## Cationic metabolites in blood plasma of young C57BL/6 mice

Plasma from young C57BL/6 mice, 7 to 16 weeks old, was analysed by capillary electrophoresis time-of-flight mass spectrometry in cation mode. This mode captures amino acids, amines, nucleosides and related positively charged metabolites. Amounts were quantified as concentrations against internal standards.

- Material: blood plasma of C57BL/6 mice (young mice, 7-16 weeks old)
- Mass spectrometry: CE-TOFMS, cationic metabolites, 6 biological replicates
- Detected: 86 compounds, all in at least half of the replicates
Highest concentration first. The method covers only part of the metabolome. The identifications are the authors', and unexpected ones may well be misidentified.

molecule	found in
Urea	6/6
Glutamine	6/6
Alanine	6/6
Taurine	6/6
Glycine	6/6
Lysine	6/6
Valine	6/6
Threonine	6/6
Serine	6/6
Creatine	6/6
Leucine	6/6
Arginine	6/6
Proline	6/6
Tyrosine	6/6
Betaine	6/6
Inosine	6/6
Isoleucine	6/6
Tryptophan	6/6
Citrulline	6/6
Methionine	6/6
Histidine	6/6
Phenylalanine	6/6
Ornithine	6/6
Carnitine	6/6
Trimethylamine N-oxide	6/6
Xanthine	6/6
Hypoxanthine	6/6
Asparagine	6/6
Choline	6/6
Glutamic acid	6/6
Thiamine	6/6
CAR 2:0	6/6
Cysteine-glutathione disulfide	6/6
Glycerophosphocholine	6/6
Hydroxyproline	6/6
Dimethylglycine	6/6
Cystine	6/6
Thymidine	6/6
Aspartic acid	6/6
Proline betaine	6/6
3-Methylhistidine	6/6
Creatinine	6/6
Hypotaurine	5/6
Methionine sulfoxide	6/6
Glutathione disulfide	6/6
Pipecolic acid	6/6
Urocanic acid	5/6
Trigonelline	6/6
Nicotinamide	6/6
Riboflavin	5/6
Cytidine	6/6
2-Aminoadipic acid	6/6
Phosphorylcholine	6/6
Sarcosine	6/6
beta-Alanine	6/6
Guanidoacetic acid	6/6
Homoserine	6/6
gamma-Butyrobetaine	6/6
Guanosine	6/6
ADMA	6/6
Carnosine	6/6
Kynurenine	5/6
N6,N6,N6-Trimethyllysine	6/6
N-Acetylglucosamine	3/6
N6-Acetyllysine	6/6
Deoxycytidine	6/6
Serotonin	6/6
1-Methylnicotinamide	6/6
5-Hydroxylysine	5/6
Xanthosine	4/6
Pyridoxal	4/6
Anserine	6/6
N-Acetylvaline	3/6
Putrescine	6/6
Glucosamine	4/6
Adenosine	6/6
N-Acetylhistidine	4/6
GABA	5/6
Gly-Leu	6/6
4-Guanidinobutanoic acid	4/6
Ophthalmic acid	3/6
S-Adenosylmethionine	5/6
N1-Acetylspermidine	6/6
Spermidine	4/6
1-Methyladenosine	3/6
1-Methylhistamine	3/6

Urea dominates, followed by glutamine, alanine, taurine and glycine, the expected leading free amino compounds of plasma. Urea-cycle intermediates such as citrulline and ornithine, and one-carbon metabolites such as betaine and choline, are well represented.